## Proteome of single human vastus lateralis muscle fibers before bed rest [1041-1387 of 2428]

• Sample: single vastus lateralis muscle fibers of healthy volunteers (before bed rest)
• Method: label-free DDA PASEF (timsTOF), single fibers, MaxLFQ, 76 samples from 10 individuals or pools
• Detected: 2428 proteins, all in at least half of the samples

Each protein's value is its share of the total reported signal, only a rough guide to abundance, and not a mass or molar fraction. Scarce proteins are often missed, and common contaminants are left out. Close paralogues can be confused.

• Pterin-4-alpha-carbinolamine dehydratase 2 (PCBD2)  66 ppm, seen in 71 of 76
• Aspartate--tRNA ligase, mitochondrial (DARS2)  66 ppm, seen in 44 of 76
• E3 ubiquitin-protein ligase RNF123 (RNF123)  66 ppm, seen in 72 of 76
• ATPase family AAA domain-containing protein 3A (ATAD3A)  66 ppm, seen in 70 of 76
• Eukaryotic translation initiation factor 4B (EIF4B)  66 ppm, seen in 73 of 76
• Coatomer subunit alpha (COPA)  66 ppm, seen in 74 of 76
• Histidine--tRNA ligase, cytoplasmic (HARS1)  66 ppm, seen in 55 of 76
• Alpha-1-syntrophin (SNTA1)  66 ppm, seen in 71 of 76
• Serine/threonine-protein phosphatase PGAM5, mitochondrial (PGAM5)  65 ppm, seen in 62 of 76
• Collagen alpha-2(VI) chain (COL6A2)  65 ppm, seen in 68 of 76
• Leucine zipper protein 1 (LUZP1)  65 ppm, seen in 53 of 76
• Stromal interaction molecule 1 (STIM1)  65 ppm, seen in 72 of 76
• Microtubule-associated protein RP/EB family member 2 (MAPRE2)  65 ppm, seen in 67 of 76
• Prosaposin (PSAP)  65 ppm, seen in 60 of 76
• Collagen alpha-1(III) chain (COL3A1)  65 ppm, seen in 70 of 76
• Protein transport protein Sec61 subunit alpha isoform 1 (SEC61A1)  65 ppm, seen in 52 of 76
• Nucleoprotein TPR (TPR)  65 ppm, seen in 71 of 76
• Dual specificity mitogen-activated protein kinase kinase 6 (MAP2K6)  65 ppm, seen in 56 of 76
• Microtubule-associated protein 2 (MAP2)  65 ppm, seen in 59 of 76
• BAG family molecular chaperone regulator 2 (BAG2)  65 ppm, seen in 48 of 76
• Phenylalanine--tRNA ligase beta subunit (FARSB)  65 ppm, seen in 66 of 76
• Cytochrome c oxidase subunit 7C, mitochondrial (COX7C)  64 ppm, seen in 49 of 76
• T-complex protein 1 subunit eta (CCT7)  64 ppm, seen in 69 of 76
• Nuclear pore complex protein Nup93 (NUP93)  64 ppm, seen in 62 of 76
• Endonuclease G, mitochondrial (ENDOG)  64 ppm, seen in 69 of 76
• Very-long-chain (3R)-3-hydroxyacyl-CoA dehydratase 1 (HACD1)  64 ppm, seen in 62 of 76
• Valine--tRNA ligase (VARS1)  64 ppm, seen in 69 of 76
• Phospholipid hydroperoxide glutathione peroxidase GPX4 (GPX4)  64 ppm, seen in 72 of 76
• Small ribosomal subunit protein eS8 (RPS8)  64 ppm, seen in 68 of 76
• Endoplasmic reticulum aminopeptidase 1 (ERAP1)  63 ppm, seen in 70 of 76
• Complement factor H (CFH)  63 ppm, seen in 70 of 76
• DnaJ homolog subfamily C member 11 (DNAJC11)  63 ppm, seen in 61 of 76
• COP9 signalosome complex subunit 5 (COPS5)  63 ppm, seen in 71 of 76
• Filamin-A-interacting protein 1 (FILIP1)  63 ppm, seen in 39 of 76
• Transmembrane protein 143 (TMEM143)  63 ppm, seen in 69 of 76
• Catenin alpha-1 (CTNNA1)  63 ppm, seen in 65 of 76
• Mitochondrial import inner membrane translocase subunit Tim10 (TIMM10)  63 ppm, seen in 50 of 76
• Basement membrane-specific heparan sulfate proteoglycan core protein (HSPG2)  63 ppm
• Heterogeneous nuclear ribonucleoprotein M (HNRNPM)  63 ppm, seen in 73 of 76
• PGC-1 and ERR-induced regulator in muscle protein 1 (PERM1)  62 ppm, seen in 72 of 76
• Ras GTPase-activating protein-binding protein 1 (G3BP1)  62 ppm, seen in 70 of 76
• Kinectin (KTN1)  62 ppm, seen in 73 of 76
• Protein zyg-11 homolog B (ZYG11B)  62 ppm, seen in 55 of 76
• Filamin A-interacting protein 1-like (FILIP1L)  62 ppm, seen in 57 of 76
• Immunoglobulin heavy constant alpha 1 (IGHA1)  62 ppm, seen in 56 of 76
• Splicing factor 3B subunit 1 (SF3B1)  62 ppm, seen in 66 of 76
• 5'-AMP-activated protein kinase catalytic subunit alpha-1 (PRKAA1)  62 ppm, seen in 65 of 76
• Bcl-2-like protein 13 (BCL2L13)  62 ppm, seen in 69 of 76
• Tubulin beta-6 chain (TUBB6)  62 ppm, seen in 59 of 76
• SUMO-conjugating enzyme UBC9 (UBE2I)  62 ppm, seen in 64 of 76
• Deoxynucleoside triphosphate triphosphohydrolase SAMHD1 (SAMHD1)  61 ppm, seen in 57 of 76
• EH domain-containing protein 1 (EHD1)  61 ppm, seen in 69 of 76
• Cell cycle and apoptosis regulator protein 2 (CCAR2)  61 ppm, seen in 41 of 76
• Tripartite motif-containing protein 54 (TRIM54)  61 ppm, seen in 70 of 76
• Eukaryotic translation initiation factor 2 subunit 1 (EIF2S1)  61 ppm, seen in 68 of 76
• Splicing factor 3A subunit 1 (SF3A1)  61 ppm, seen in 66 of 76
• Importin subunit alpha-4 (KPNA3)  61 ppm, seen in 68 of 76
• Fat storage-inducing transmembrane protein 1 (FITM1)  61 ppm, seen in 62 of 76
• Ras-related protein R-Ras2 (RRAS2)  60 ppm, seen in 71 of 76
• Probable thioesterase PNKD (PNKD)  60 ppm, seen in 56 of 76
• GPI-anchor transamidase component PIGS (PIGS)  60 ppm, seen in 62 of 76
• Apoptotic chromatin condensation inducer in the nucleus (ACIN1)  60 ppm, seen in 59 of 76
• Probable helicase with zinc finger domain (HELZ)  60 ppm, seen in 55 of 76
• Mitogen-activated protein kinase kinase kinase 20 (MAP3K20)  60 ppm, seen in 62 of 76
• Cullin-4A (CUL4A)  60 ppm, seen in 72 of 76
• Bleomycin hydrolase (BLMH)  60 ppm, seen in 74 of 76
• Integrin alpha-3 (ITGA3)  60 ppm, seen in 46 of 76
• Serine/threonine-protein kinase mTOR (MTOR)  60 ppm, seen in 43 of 76
• CCR4-NOT transcription complex subunit 1 (CNOT1)  60 ppm, seen in 57 of 76
• Battenin (CLN3)  60 ppm, seen in 52 of 76
• Rho GTPase-activating protein 35 (ARHGAP35)  60 ppm, seen in 57 of 76
• Serine/threonine-protein phosphatase 2A catalytic subunit beta isoform (PPP2CB)  60 ppm, seen in 68 of 76
• Iron-sulfur cluster assembly factor IBA57, mitochondrial (IBA57)  60 ppm, seen in 61 of 76
• Small ribosomal subunit protein eS10 (RPS10-NUDT3)  59 ppm, seen in 50 of 76
• Cytosol aminopeptidase (LAP3)  59 ppm, seen in 74 of 76
• Microtubule-associated protein 1B (MAP1B)  59 ppm, seen in 67 of 76
• Unconventional myosin-XVIIIb (MYO18B)  59 ppm, seen in 69 of 76
• Transcription factor A, mitochondrial (TFAM)  59 ppm, seen in 66 of 76
• Adenosine 5'-monophosphoramidase HINT3 (HINT3)  59 ppm, seen in 67 of 76
• Structural maintenance of chromosomes protein 3 (SMC3)  59 ppm, seen in 63 of 76
• SUN domain-containing protein 1 (SUN1)  59 ppm, seen in 72 of 76
• Peroxiredoxin-4 (PRDX4)  59 ppm, seen in 69 of 76
• Collagen alpha-1(XII) chain (COL12A1)  59 ppm, seen in 65 of 76
• Smoothelin (SMTN)  59 ppm, seen in 54 of 76
• Growth hormone-inducible transmembrane protein (GHITM)  59 ppm, seen in 61 of 76
• Complex III assembly factor LYRM7 (LYRM7)  59 ppm, seen in 67 of 76
• Tensin-2 (TNS2)  59 ppm, seen in 60 of 76
• A-kinase anchor protein 12 (AKAP12)  59 ppm, seen in 69 of 76
• 26S proteasome regulatory subunit 7 (PSMC2)  59 ppm, seen in 74 of 76
• Band 4.1-like protein 2 (EPB41L2)  58 ppm, seen in 67 of 76
• Elongin-B (ELOB)  58 ppm, seen in 60 of 76
• Arginine--tRNA ligase, cytoplasmic (RARS1)  58 ppm, seen in 71 of 76
• Integrin beta-1 (ITGB1)  58 ppm, seen in 71 of 76
• Mitochondrial import inner membrane translocase subunit TIM50 (TIMM50)  58 ppm, seen in 71 of 76
• NADH dehydrogenase [ubiquinone] 1 alpha subcomplex subunit 11 (NDUFA11)  58 ppm, seen in 55 of 76
• Eukaryotic translation initiation factor 3 subunit B (EIF3B)  58 ppm, seen in 69 of 76
• Transcription factor BTF3 homolog 4 (BTF3L4)  58 ppm, seen in 70 of 76
• NADH dehydrogenase [ubiquinone] 1 beta subcomplex subunit 6 (NDUFB6)  57 ppm, seen in 55 of 76
• U4/U6 small nuclear ribonucleoprotein Prp31 (PRPF31)  57 ppm, seen in 52 of 76
• Aspartate--tRNA ligase, cytoplasmic (DARS1)  57 ppm, seen in 71 of 76
• Probable ATP-dependent RNA helicase DDX6 (DDX6)  57 ppm, seen in 70 of 76
• D-dopachrome decarboxylase (DDT/DDTL)  57 ppm, seen in 60 of 76
• Peptidyl-prolyl cis-trans isomerase F, mitochondrial (PPIF)  57 ppm, seen in 63 of 76
• Apoptosis inhibitor 5 (API5)  57 ppm, seen in 68 of 76
• ATP-dependent RNA helicase DDX19A (DDX19A)  57 ppm, seen in 72 of 76
• Presequence protease, mitochondrial (PITRM1)  57 ppm, seen in 71 of 76
• Serine-threonine kinase receptor-associated protein (STRAP)  57 ppm, seen in 74 of 76
• ATP-dependent RNA helicase DDX39A (DDX39A)  57 ppm, seen in 72 of 76
• Protein transport protein Sec31A (SEC31A)  57 ppm, seen in 64 of 76
• Golgi SNAP receptor complex member 2 (GOSR2)  57 ppm, seen in 41 of 76
• Emerin (EMD)  57 ppm, seen in 74 of 76
• Protein regulator of cytokinesis 1 (PRC1)  56 ppm, seen in 55 of 76
• Probable D-lactate dehydrogenase, mitochondrial (LDHD)  56 ppm, seen in 74 of 76
• Multifunctional protein CAD (CAD)  56 ppm, seen in 63 of 76
• Cdc42-interacting protein 4 (TRIP10)  56 ppm, seen in 70 of 76
• 5'-3' exoribonuclease 2 (XRN2)  56 ppm, seen in 40 of 76
• CapZ-interacting protein (RCSD1)  56 ppm, seen in 71 of 76
• Golgi-specific brefeldin A-resistance guanine nucleotide exchange factor 1 (GBF1)  56 ppm, seen in 55 of 76
• Elongation factor 1-alpha 1 (EEF1A1/EEF1A1P5)  56 ppm, seen in 69 of 76
• Guanine nucleotide-binding protein G(I)/G(S)/G(T) subunit beta-1 (GNB1)  56 ppm, seen in 68 of 76
• B-cell receptor-associated protein 29 (BCAP29)  55 ppm, seen in 60 of 76
• Large ribosomal subunit protein eL15 (RPL15)  55 ppm, seen in 71 of 76
• GATOR2 complex protein WDR59 (WDR59)  55 ppm, seen in 51 of 76
• Glutaredoxin-1 (GLRX)  55 ppm, seen in 55 of 76
• Reticulon-3 (RTN3)  55 ppm, seen in 62 of 76
• Nicotinamide phosphoribosyltransferase (NAMPT)  55 ppm, seen in 75 of 76
• BolA-like protein 2 (BOLA2)  55 ppm, seen in 43 of 76
• TOM1-like protein 2 (TOM1L2)  55 ppm, seen in 51 of 76
• Interferon-inducible double-stranded RNA-dependent protein kinase activator A (PRKRA)  55 ppm, seen in 67 of 76
• BRISC complex subunit Abraxas 2 (ABRAXAS2)  55 ppm, seen in 46 of 76
• GDH/6PGL endoplasmic bifunctional protein (H6PD)  55 ppm, seen in 67 of 76
• Glutamine--tRNA ligase (QARS1)  55 ppm, seen in 67 of 76
• Beta-1-syntrophin (SNTB1)  55 ppm, seen in 68 of 76
• Poly(ADP-ribose) glycohydrolase (PARG)  55 ppm, seen in 46 of 76
• Atlastin-2 (ATL2)  55 ppm, seen in 66 of 76
• Tryptophan--tRNA ligase, cytoplasmic (WARS1)  55 ppm, seen in 46 of 76
• Alpha-actinin-4 (ACTN4)  55 ppm, seen in 73 of 76
• Structural maintenance of chromosomes protein 4 (SMC4)  54 ppm, seen in 47 of 76
• Inositol monophosphatase 1 (IMPA1)  54 ppm, seen in 60 of 76
• Thioredoxin reductase 1, cytoplasmic (TXNRD1)  54 ppm, seen in 67 of 76
• Isoleucine--tRNA ligase, cytoplasmic (IARS1)  54 ppm, seen in 69 of 76
• Outer mitochondrial transmembrane helix translocase (ATAD1)  54 ppm, seen in 71 of 76
• Vesicle-fusing ATPase (NSF)  54 ppm, seen in 69 of 76
• Cathepsin B (CTSB)  54 ppm, seen in 70 of 76
• Cytosolic 5'-nucleotidase 1A (NT5C1A)  54 ppm, seen in 67 of 76
• Voltage-dependent calcium channel gamma-1 subunit (CACNG1)  54 ppm, seen in 66 of 76
• Serine/threonine-protein phosphatase 2A 55 kDa regulatory subunit B alpha isoform (PPP2R2A)  53 ppm, seen in 74 of 76
• Small glutamine-rich tetratricopeptide repeat-containing protein alpha (SGTA)  53 ppm, seen in 65 of 76
• 17S U2 SnRNP complex component HTATSF1 (HTATSF1)  53 ppm, seen in 50 of 76
• Ubiquitin thioesterase OTUB1 (OTUB1)  53 ppm, seen in 62 of 76
• Integrator complex subunit 1 (INTS1)  53 ppm, seen in 38 of 76
• Histone H1.2 (H1-2)  53 ppm, seen in 59 of 76
• Solute carrier family 12 member 6 (SLC12A6)  53 ppm, seen in 40 of 76
• E3 ubiquitin-protein ligase Itchy homolog (ITCH)  53 ppm, seen in 49 of 76
• UDP-glucose:glycoprotein glucosyltransferase 1 (UGGT1)  53 ppm, seen in 73 of 76
• Cadherin-2 (CDH2)  53 ppm, seen in 39 of 76
• Protein ERGIC-53 (LMAN1)  53 ppm, seen in 71 of 76
• Calpastatin (CAST)  53 ppm, seen in 69 of 76
• Protein pelota homolog (PELO)  53 ppm, seen in 59 of 76
• Afadin (AFDN)  53 ppm, seen in 58 of 76
• CLIP-associating protein 1 (CLASP1)  53 ppm, seen in 71 of 76
• 26S proteasome regulatory subunit 6A (PSMC3)  53 ppm, seen in 71 of 76
• Sterile alpha motif domain-containing protein 9 (SAMD9)  53 ppm, seen in 51 of 76
• X-ray repair cross-complementing protein 5 (XRCC5)  53 ppm, seen in 64 of 76
• Fermitin family homolog 2 (FERMT2)  53 ppm, seen in 57 of 76
• Ferritin light chain (FTL)  52 ppm, seen in 69 of 76
• Cold shock domain-containing protein E1 (CSDE1)  52 ppm, seen in 72 of 76
• Translational activator of cytochrome c oxidase 1 (TACO1)  52 ppm, seen in 70 of 76
• Vacuolar protein sorting-associated protein 26B (VPS26B)  52 ppm, seen in 45 of 76
• Fatty acid synthase (FASN)  52 ppm, seen in 73 of 76
• Transferrin receptor protein 1 (TFRC)  52 ppm, seen in 70 of 76
• Programmed cell death 6-interacting protein (PDCD6IP)  52 ppm, seen in 72 of 76
• Tripeptidyl-peptidase 2 (TPP2)  52 ppm, seen in 70 of 76
• Serine/threonine-protein phosphatase 2A 56 kDa regulatory subunit alpha isoform (PPP2R5A)  52 ppm, seen in 62 of 76
• Eukaryotic translation initiation factor 1A, X-chromosomal (EIF1AX/EIF1AY)  52 ppm, seen in 57 of 76
• Ribosomal protein S6 kinase alpha-3 (RPS6KA3)  52 ppm, seen in 69 of 76
• Transmembrane emp24 domain-containing protein 10 (TMED10)  52 ppm, seen in 68 of 76
• Proteasome activator complex subunit 2 (PSME2)  51 ppm, seen in 57 of 76
• Stromal interaction molecule 2 (STIM2)  51 ppm, seen in 42 of 76
• Far upstream element-binding protein 2 (KHSRP)  51 ppm, seen in 72 of 76
• Fibulin-5 (FBLN5)  51 ppm, seen in 55 of 76
• Neutral alpha-glucosidase AB (GANAB)  51 ppm, seen in 69 of 76
• Triple functional domain protein (TRIO)  51 ppm, seen in 60 of 76
• PALM2-AKAP2 fusion protein (PALM2AKAP2)  51 ppm, seen in 70 of 76
• Phenylalanine--tRNA ligase alpha subunit (FARSA)  51 ppm, seen in 68 of 76
• Testin (TES)  51 ppm, seen in 43 of 76
• Programmed cell death protein 5 (PDCD5)  51 ppm, seen in 67 of 76
• Fructosamine-3-kinase (FN3K)  50 ppm, seen in 68 of 76
• Lipopolysaccharide-responsive and beige-like anchor protein (LRBA)  50 ppm, seen in 53 of 76
• Dual E2 ubiquitin-conjugating enzyme/E3 ubiquitin-protein ligase BIRC6 (BIRC6)  50 ppm, seen in 39 of 76
• Cation-independent mannose-6-phosphate receptor (IGF2R)  50 ppm, seen in 64 of 76
• Small ribosomal subunit protein uS9 (RPS16)  50 ppm, seen in 57 of 76
• 2-oxoadipate dehydrogenase complex component E1 (DHTKD1)  50 ppm, seen in 47 of 76
• MAP7 domain-containing protein 1 (MAP7D1)  50 ppm, seen in 57 of 76
• B-cell receptor-associated protein 31 (BCAP31)  50 ppm, seen in 65 of 76
• Large ribosomal subunit protein eL18 (RPL18)  50 ppm, seen in 60 of 76
• Heterogeneous nuclear ribonucleoprotein A/B (HNRNPAB)  50 ppm, seen in 57 of 76
• F-actin-uncapping protein LRRC16A (CARMIL1)  50 ppm, seen in 39 of 76
• Pre-mRNA-processing factor 6 (PRPF6)  50 ppm, seen in 52 of 76
• CXXC motif containing zinc binding protein (CZIB)  50 ppm, seen in 68 of 76
• Protein LYRIC (MTDH)  50 ppm, seen in 70 of 76
• Collagen alpha-1(XV) chain (COL15A1)  50 ppm, seen in 60 of 76
• Phosphatidylinositol-binding clathrin assembly protein (PICALM)  49 ppm, seen in 47 of 76
• Immunoglobulin lambda constant 2 (IGLC2/IGLC3/IGLC6)  49 ppm, seen in 50 of 76
• Centrosome-associated protein CEP250 (CEP250)  49 ppm, seen in 42 of 76
• Protein arginine N-methyltransferase 3 (PRMT3)  49 ppm, seen in 39 of 76
• Eukaryotic translation initiation factor 3 subunit M (EIF3M)  49 ppm, seen in 65 of 76
• Guanine nucleotide exchange factor VAV2 (VAV2)  49 ppm, seen in 42 of 76
• Aminoacylase-1 (ACY1)  49 ppm, seen in 63 of 76
• Annexin A4 (ANXA4)  49 ppm, seen in 72 of 76
• Ubiquitin-conjugating enzyme E2 variant 1 (UBE2V1)  49 ppm, seen in 58 of 76
• Cyclin-G-associated kinase (GAK)  49 ppm, seen in 52 of 76
• Ketimine reductase mu-crystallin (CRYM)  49 ppm, seen in 43 of 76
• Transforming acidic coiled-coil-containing protein 1 (TACC1)  49 ppm, seen in 51 of 76
• NADP-dependent malic enzyme (ME1)  49 ppm, seen in 71 of 76
• Tropomodulin-3 (TMOD3)  49 ppm, seen in 49 of 76
• Large ribosomal subunit protein eL14 (RPL14)  49 ppm, seen in 65 of 76
• Pericentrin (PCNT)  49 ppm, seen in 53 of 76
• RNA transcription, translation and transport factor protein (RTRAF)  49 ppm, seen in 68 of 76
• Coatomer subunit gamma-1 (COPG1)  49 ppm, seen in 60 of 76
• Protein cordon-bleu (COBL)  49 ppm, seen in 66 of 76
• Intermembrane lipid transfer protein VPS13D (VPS13D)  49 ppm, seen in 42 of 76
• Ubiquitin carboxyl-terminal hydrolase 9X (USP9X)  48 ppm, seen in 74 of 76
• Ecto-ADP-ribosyltransferase 3 (ART3)  48 ppm, seen in 65 of 76
• DNA-directed RNA polymerase II subunit RPB1 (POLR2A)  48 ppm, seen in 57 of 76
• TBC1 domain family member 17 (TBC1D17)  48 ppm, seen in 54 of 76
• Girdin (CCDC88A)  48 ppm, seen in 53 of 76
• Propionyl-CoA carboxylase alpha chain, mitochondrial (PCCA)  48 ppm, seen in 73 of 76
• Reticulocalbin-1 (RCN1)  48 ppm, seen in 65 of 76
• 1-phosphatidylinositol 4,5-bisphosphate phosphodiesterase delta-4 (PLCD4)  48 ppm, seen in 62 of 76
• Canopy FGF signaling regulator 2 (CNPY2)  47 ppm, seen in 43 of 76
• Small COPII coat GTPase SAR1A (SAR1A)  47 ppm, seen in 66 of 76
• Myosin-7B (MYH7B)  47 ppm, seen in 67 of 76
• Nidogen-1 (NID1)  47 ppm, seen in 69 of 76
• von Willebrand factor A domain-containing protein 8 (VWA8)  47 ppm, seen in 61 of 76
• Protein phosphatase 1 regulatory subunit 7 (PPP1R7)  47 ppm, seen in 67 of 76
• Collagen alpha-2(V) chain (COL5A2)  47 ppm, seen in 39 of 76
• Eukaryotic peptide chain release factor GTP-binding subunit ERF3A (GSPT1)  47 ppm, seen in 65 of 76
• DNA replication licensing factor MCM3 (MCM3)  47 ppm, seen in 64 of 76
• DnaJ homolog subfamily A member 2 (DNAJA2)  47 ppm, seen in 65 of 76
• Ubiquitin carboxyl-terminal hydrolase 5 (USP5)  47 ppm, seen in 74 of 76
• Transmembrane protein 205 (TMEM205)  47 ppm, seen in 55 of 76
• Bifunctional purine biosynthesis protein ATIC (ATIC)  47 ppm, seen in 71 of 76
• Histone-binding protein RBBP7 (RBBP7)  47 ppm, seen in 55 of 76
• Large ribosomal subunit protein uL14 (RPL23)  47 ppm, seen in 61 of 76
• Mediator of RNA polymerase II transcription subunit 1 (MED1)  47 ppm, seen in 46 of 76
• Heterogeneous nuclear ribonucleoprotein U (HNRNPU)  46 ppm, seen in 75 of 76
• Serpin A12 (SERPINA12)  46 ppm, seen in 39 of 76
• ADP-ribosylation factor 4 (ARF4)  46 ppm, seen in 64 of 76
• Translation initiation factor IF-3, mitochondrial (MTIF3)  46 ppm, seen in 60 of 76
• Sacsin (SACS)  46 ppm, seen in 49 of 76
• AP-2 complex subunit beta (AP2B1)  46 ppm, seen in 68 of 76
• Nardilysin (NRDC)  46 ppm, seen in 61 of 76
• Heterogeneous nuclear ribonucleoprotein D0 (HNRNPD)  46 ppm, seen in 69 of 76
• Translin (TSN)  46 ppm, seen in 67 of 76
• Endoplasmic reticulum junction formation protein lunapark (LNPK)  46 ppm, seen in 65 of 76
• T-complex protein 1 subunit epsilon (CCT5)  46 ppm, seen in 74 of 76
• Thioredoxin reductase 2, mitochondrial (TXNRD2)  46 ppm, seen in 54 of 76
• Large ribosomal subunit protein bL12m (MRPL12)  46 ppm, seen in 63 of 76
• Guanidino acid hydrolase, mitochondrial (AGMAT)  46 ppm, seen in 57 of 76
• Mannosyl-oligosaccharide glucosidase (MOGS)  45 ppm, seen in 48 of 76
• Protein TANC2 (TANC2)  45 ppm, seen in 49 of 76
• Non-POU domain-containing octamer-binding protein (NONO)  45 ppm, seen in 65 of 76
• Isobutyryl-CoA dehydrogenase, mitochondrial (ACAD8)  45 ppm, seen in 69 of 76
• Double-strand break repair protein MRE11 (MRE11)  45 ppm, seen in 50 of 76
• Clathrin heavy chain 2 (CLTCL1)  45 ppm, seen in 42 of 76
• Protein disulfide-isomerase A5 (PDIA5)  45 ppm, seen in 52 of 76
• Hepatoma-derived growth factor (HDGF)  45 ppm, seen in 64 of 76
• E3 ubiquitin-protein ligase CHIP (STUB1)  45 ppm, seen in 71 of 76
• Myocilin (MYOC)  45 ppm, seen in 56 of 76
• Serrate RNA effector molecule homolog (SRRT)  45 ppm, seen in 51 of 76
• Glutathione S-transferase LANCL1 (LANCL1)  45 ppm, seen in 64 of 76
• ATP synthase F(0) complex subunit a (MT-ATP6)  45 ppm, seen in 41 of 76
• Gamma-interferon-inducible protein 16 (IFI16)  45 ppm, seen in 57 of 76
• Heme-binding protein 2 (HEBP2)  45 ppm, seen in 58 of 76
• Cytoskeleton-associated protein 5 (CKAP5)  45 ppm, seen in 69 of 76
• Lipoamide acyltransferase component of branched-chain alpha-keto acid dehydrogenase complex, mitochondrial (DBT)  45 ppm, seen in 69 of 76
• Constitutive coactivator of PPAR-gamma-like protein 1 (FAM120A)  45 ppm, seen in 57 of 76
• Intermembrane lipid transfer protein VPS13C (VPS13C)  45 ppm, seen in 50 of 76
• Plasminogen receptor (KT) (PLGRKT)  45 ppm, seen in 57 of 76
• Flotillin-2 (FLOT2)  44 ppm, seen in 63 of 76
• Small ribosomal subunit protein RACK1 (RACK1)  44 ppm, seen in 66 of 76
• Aminoacyl tRNA synthase complex-interacting multifunctional protein 1 (AIMP1)  44 ppm, seen in 59 of 76
• Thioredoxin-like protein 1 (TXNL1)  44 ppm, seen in 50 of 76
• Serine/threonine-protein kinase OSR1 (OXSR1)  44 ppm, seen in 71 of 76
• Leucine-rich repeat flightless-interacting protein 1 (LRRFIP1)  44 ppm, seen in 55 of 76
• Hemoglobin subunit gamma-2 (HBG2)  44 ppm, seen in 72 of 76
• Pterin-4-alpha-carbinolamine dehydratase (PCBD1)  44 ppm, seen in 63 of 76
• Protein MIX23 (MIX23)  44 ppm, seen in 63 of 76
• Clusterin (CLU)  44 ppm, seen in 63 of 76
• Branched-chain-amino-acid aminotransferase, mitochondrial (BCAT2)  44 ppm, seen in 64 of 76
• Inosine-5'-monophosphate dehydrogenase (IMPDH2)  44 ppm, seen in 67 of 76
• UMP-CMP kinase (CMPK1)  44 ppm, seen in 67 of 76
• Pre-mRNA-processing factor 40 homolog A (PRPF40A)  44 ppm, seen in 45 of 76
• Guanine nucleotide-binding protein-like 3 (GNL3)  44 ppm, seen in 50 of 76
• 26S proteasome regulatory subunit 4 (PSMC1)  44 ppm, seen in 71 of 76
• Proline-rich protein 33 (PRR33)  44 ppm, seen in 59 of 76
• Succinate dehydrogenase [ubiquinone] cytochrome b small subunit, mitochondrial (SDHD)  44 ppm, seen in 60 of 76
• Dihydropteridine reductase (QDPR)  43 ppm, seen in 70 of 76
• Thiol S-methyltransferase TMT1A (TMT1A)  43 ppm, seen in 57 of 76
• Monocarboxylate transporter 1 (SLC16A1)  43 ppm, seen in 50 of 76
• Myosin regulatory light chain 12A (MYL12A/MYL12B)  43 ppm, seen in 69 of 76
• Inter-alpha-trypsin inhibitor heavy chain H2 (ITIH2)  43 ppm, seen in 49 of 76
• Laminin subunit alpha-5 (LAMA5)  43 ppm, seen in 69 of 76
• Metaxin-1 (MTX1)  43 ppm, seen in 63 of 76
• Synergin gamma (SYNRG)  43 ppm, seen in 42 of 76
• Peptidyl-prolyl cis-trans isomerase FKBP9 (FKBP9)  43 ppm, seen in 42 of 76
• NADPH--cytochrome P450 reductase (POR)  43 ppm, seen in 52 of 76
• Transmembrane protein 11, mitochondrial (TMEM11)  43 ppm, seen in 62 of 76
• Small ribosomal subunit protein uS11 (RPS14)  43 ppm, seen in 55 of 76
• FK506-binding protein 15 (FKBP15)  42 ppm, seen in 48 of 76
• Small ribosomal subunit protein eS12 (RPS12)  42 ppm, seen in 61 of 76
• CD63 antigen (CD63)  42 ppm, seen in 60 of 76
• Dynamin-binding protein (DNMBP)  42 ppm, seen in 49 of 76
• Importin subunit alpha-3 (KPNA4)  42 ppm, seen in 60 of 76
• High mobility group protein B2 (HMGB2)  42 ppm, seen in 64 of 76
• COP9 signalosome complex subunit 8 (COPS8)  42 ppm, seen in 63 of 76
• Rab GDP dissociation inhibitor alpha (GDI1)  42 ppm, seen in 56 of 76
• Small ribosomal subunit protein uS17 (RPS11)  42 ppm, seen in 63 of 76
• Prolyl endopeptidase FAP (FAP)  42 ppm, seen in 40 of 76
• E3 UFM1-protein ligase 1 (UFL1)  42 ppm, seen in 63 of 76
• Mitochondrial import inner membrane translocase subunit Tim9 (TIMM9)  42 ppm, seen in 64 of 76
• Y-box-binding protein 1 (YBX1)  42 ppm, seen in 68 of 76
• Eukaryotic translation initiation factor 2 subunit 2 (EIF2S2)  42 ppm, seen in 70 of 76
• Superkiller complex protein 3 (SKIC3)  42 ppm, seen in 44 of 76
• Kinesin-like protein KIF3A (KIF3A)  41 ppm, seen in 40 of 76
• Peptidyl-prolyl cis-trans isomerase FKBP5 (FKBP5)  41 ppm, seen in 68 of 76
• AP-1 complex subunit mu-1 (AP1M1)  41 ppm, seen in 46 of 76
• Immunoglobulin kappa variable 3-20 (IGKV3-20)  41 ppm, seen in 54 of 76
• GMP synthase [glutamine-hydrolyzing] (GMPS)  41 ppm, seen in 48 of 76
• Germinal-center associated nuclear protein (MCM3AP)  41 ppm, seen in 41 of 76
• Protein transport protein Sec23A (SEC23A)  41 ppm, seen in 70 of 76
• Unhealthy ribosome biogenesis protein 2 homolog (URB2)  41 ppm, seen in 53 of 76
• Inositol 1,4,5-trisphosphate-gated calcium channel ITPR3 (ITPR3)  41 ppm, seen in 58 of 76
• Aminopeptidase B (RNPEP)  41 ppm, seen in 71 of 76
• Spermine synthase (SMS)  41 ppm, seen in 38 of 76
• Mitochondrial import receptor subunit TOM22 homolog (TOMM22)  41 ppm, seen in 69 of 76
• Ribosyldihydronicotinamide dehydrogenase [quinone] (NQO2)  41 ppm, seen in 66 of 76
• Eukaryotic translation initiation factor 3 subunit E (EIF3E)  41 ppm, seen in 71 of 76
• Disintegrin and metalloproteinase domain-containing protein 9 (ADAM9)  41 ppm, seen in 41 of 76
• Guanine nucleotide-binding protein G(s) subunit alpha isoforms short (GNAS)  40 ppm, seen in 51 of 76
• Contactin-associated protein 1 (CNTNAP1)  40 ppm, seen in 39 of 76
• Fibrillin-1 (FBN1)  40 ppm, seen in 75 of 76
• Protein phosphatase inhibitor 2 (PPP1R2/PPP1R2B)  40 ppm, seen in 62 of 76
• Cell division control protein 42 homolog (CDC42)  40 ppm, seen in 70 of 76
• Reticulocalbin-2 (RCN2)  40 ppm, seen in 64 of 76
• Platelet-derived growth factor receptor alpha (PDGFRA)  40 ppm, seen in 40 of 76